# MYH1 – Myosin-1 in Homo sapiens [P12882]

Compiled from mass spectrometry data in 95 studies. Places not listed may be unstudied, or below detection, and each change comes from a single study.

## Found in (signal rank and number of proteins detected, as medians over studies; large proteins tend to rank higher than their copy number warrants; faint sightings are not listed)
type 2 skeletal muscle fibers	#7 of 1900 (1 study)
skeletal muscle	#18 of 2000 (16 studies, middle half 3 to 43)
muscle-tendon tissue	#31 of 3000 (1 study)
Ewing sarcoma xenograft tumors (Homo sapiens with Mus musculus)	#93 of 5600 (1 study)
skeletal muscle fibers	#59 of 2200 (7 studies, 6 to 250)
left ventricle	#110 of 4400 (2 studies, 91 to 130)
appendix	#79 of 2000 (1 study)
type 1 skeletal muscle fibers	#78 of 1900 (1 study)
heart	#98 of 2800 (3 studies, 59 to 120)
soleus muscle	#140 of 4700 (2 studies, 61 to 210)
left atrium	#150 of 5300 (1 study)
anus	#150 of 2600 (1 study)
thoracic aorta	#290 of 6800 (1 study)
left atrial appendage	#170 of 2200 (1 study)
skeletal muscle interstitial fluid	#73 of 380 (1 study)
feces (microbial community with Homo sapiens)	#180 of 1600 (2 studies, 99 to 260)
articular cartilage	#280 of 3800 (2 studies, 72 to 490)
oral squamous cell carcinoma	#400 of 4600 (1 study)
occipital artery	#400 of 4200 (1 study)
adipose tissue mast cells	#340 of 3000 (1 study)
inner annulus fibrosus	#200 of 970 (1 study)
NP/inner annulus fibrosus	#220 of 990 (1 study)
temporal artery	#470 of 4200 (1 study)
heart left ventricle	#540 of 5500 (3 studies, 69 to 2500)
thyroid	#370 of 2200 (1 study)
cardiac organoids	#650 of 6600 (1 study)
nucleus pulposus	#250 of 830 (1 study)
stool	#180 of 370 (1 study)
vertebral bone marrow	#280 of 760 (1 study)
hCMEC/D3 cells	#580 of 3200 (1 study)
sural nerve	#320 of 920 (1 study)
Huh7 xenograft tumor (Homo sapiens with Mus musculus)	#770 of 4400 (1 study)
kidney tubulointerstitium	#1400 of 6800 (1 study)
head and neck squamous cell carcinoma tumor	#1700 of 9200 (1 study)
interventricular septum	#1400 of 5400 (1 study)
gut microbiome (microbial community with Homo sapiens)	#550 of 790 (1 study)
left ventricle myocardium	#1100 of 2700 (1 study)
metastatic pancreatic ductal adenocarcinoma tumor	#1800 of 7000 (1 study)
EGI-1 cells	#1700 of 5800 (1 study)
right atrium	#1600 of 5200 (2 studies, 120 to 3200)
decidua	#1000 of 1900 (1 study)
pancreatic stroma	#1700 of 5300 (1 study)
exocrine pancreas	#1900 of 6700 (1 study)
femoral artery	#1500 of 3600 (1 study)
lymph node perfusate	#960 of 1500 (1 study)
visceral adipose tissue	#1300 of 2500 (1 study)
skull	#1900 of 5100 (1 study)
melanoma	#2400 of 7300 (1 study)
exocrine pancreas parenchyma	#2500 of 5900 (1 study)
myotubes	#1600 of 2500 (1 study)
epidermis of skin equivalent	#2000 of 3700 (1 study)
skull bone marrow	#2300 of 4300 (1 study)
thyroid gland	#2400 of 4000 (1 study)
teratoma	#2300 of 3400 (1 study)
stratum corneum	#2400 of 3500 (1 study)
pelvis bone marrow	#3000 of 5500 (1 study)
substantia nigra	#3100 of 5200 (1 study)
MCF10A cells	#3700 of 7300 (2 studies, 2700 to 4700)
pelvis	#3400 of 5400 (1 study)
PSN1 cells	#4400 of 8900 (1 study)
SH-SY5Y cells	#4600 of 9000 (2 studies, 4000 to 5200)
MAST109 cells	#4800 of 8700 (1 study)
KCNR cells	#4800 of 8700 (1 study)
myocardium	#4000 of 6000 (1 study)
Mast97 cells	#5000 of 8700 (1 study)
retinal pigment epithelium	#4800 of 7100 (1 study)
iPSC-derived astrocytes (Homo sapiens with JC polyomavirus)	#5100 of 7600 (1 study)
Merkel cell carcinoma xenograft tumor (Homo sapiens with Mus musculus)	#6700 of 11000 (1 study)

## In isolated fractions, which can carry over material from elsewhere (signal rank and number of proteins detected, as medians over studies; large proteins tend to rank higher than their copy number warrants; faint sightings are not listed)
skeletal muscle, mitochondria-enriched fraction	#8 of 1100 (1 study)
A549 cells, late endosomes (Homo sapiens with Influenza A virus)	#160 of 7200 (1 study)
osteochondral explant culture medium, culture medium	#120 of 450 (1 study)
liver, RIPA-insoluble fraction	#440 of 1600 (1 study)
KG-1a cells, SMA-resistant membranes	#590 of 2700 (1 study)
frontal cortex, sarkosyl-insoluble fraction	#550 of 2100 (1 study)
A549 cells, early endosomes (Homo sapiens with Influenza A virus)	#1200 of 7400 (1 study)

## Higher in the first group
day 1 vs day 0 of neuronal differentiation [H9 human embryonic stem cells differentiating into induced neurons by NGN2 induction]: 4.9-fold (n=2)
day 2 vs day 0 of neuronal differentiation [H9 human embryonic stem cells differentiating into induced neurons by NGN2 induction]: 2.3-fold (n=2)
day 4 vs day 0 of neuronal differentiation [H9 human embryonic stem cells differentiating into induced neurons by NGN2 induction]: 1.9-fold (n=2)
day 6 vs day 0 of neuronal differentiation [H9 human embryonic stem cells differentiating into induced neurons by NGN2 induction]: 1.6-fold (n=2); this study has 3 more such comparisons
day 60 vs day 5 of maturation, wild type [human iPSC-derived cardiomyocytes]: 35-fold (n=3)
IGF1 supplementation vs none, day 3 of differentiation [primary human myotubes differentiated in culture from skeletal muscle myoblasts in serum-free medium]: 13-fold (n=4)
IGF1 supplementation vs none, day 5 of differentiation [primary human myotubes differentiated in culture from skeletal muscle myoblasts in serum-free medium]: 3.1-fold (n=4)
IGF1 supplementation vs none, day 7 of differentiation [primary human myotubes differentiated in culture from skeletal muscle myoblasts in serum-free medium]: 2.1-fold (n=4)
IGF1 supplementation vs none, day 8 of differentiation [primary human myotubes differentiated in culture from skeletal muscle myoblasts in serum-free medium]: 2-fold (n=4); this study has 4 more such comparisons

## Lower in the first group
gemcitabine (20 nM, 24 h) vs untreated [human A375 melanoma cells]: 1.8-fold (n=3)
day 3 of neuronal differentiation vs undifferentiated iPSCs [human KOLF2.1J iPSCs differentiated into neurons in culture]: 2-fold (n=5)
day 7 of neuronal differentiation vs undifferentiated iPSCs [human KOLF2.1J iPSCs differentiated into neurons in culture]: 2.1-fold (n=5)
day 10 of neuronal differentiation vs undifferentiated iPSCs [human KOLF2.1J iPSCs differentiated into neurons in culture]: 1.8-fold (n=5)
day 14 of neuronal differentiation vs undifferentiated iPSCs [human KOLF2.1J iPSCs differentiated into neurons in culture]: 2-fold (n=5)
day 21 of neuronal differentiation vs undifferentiated iPSCs [human KOLF2.1J iPSCs differentiated into neurons in culture]: 2.3-fold (n=5)
48 h after enzymatic dissociation vs undissociated monolayer [human induced pluripotent stem cell-derived retinal pigment epithelium monolayers]: 1.3-fold (n=3)
long-term endurance training vs untrained, in men [vastus lateralis skeletal muscle of adult men]: 2.3-fold (n=9)

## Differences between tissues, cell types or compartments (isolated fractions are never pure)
late vs early endosomes, infected without amphotericin B [Homo sapiens A549 cells]: 3-fold higher (n=3)
cultured fibroblasts vs cultured keratinocytes [Homo sapiens]: 1.6-fold higher (n=5)
type II vs type I fibers, before training [Homo sapiens skeletal muscle]: 49-fold higher (n=12)
type II vs type I fibers, before training [Homo sapiens skeletal muscle]: 42-fold higher (n=12)
type 2 vs type 1 fibres, before training [Homo sapiens]: 17-fold higher (n=4)